Title: KCRT – creatine kinase in Salmo salar

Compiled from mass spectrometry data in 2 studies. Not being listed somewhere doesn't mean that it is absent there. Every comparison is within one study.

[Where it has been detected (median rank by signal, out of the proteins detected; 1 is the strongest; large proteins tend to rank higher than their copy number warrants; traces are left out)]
- optic tectum: rank 32 of 9400 (1 study)
- medulla oblongata: rank 34 of 9100 (1 study)
- telencephalon: rank 36 of 9700 (1 study)
- cerebellum: rank 85 of 9300 (1 study)
- pituitary gland: rank 110 of 9400 (1 study)
- skin mucus: rank 490 of 860 (1 study)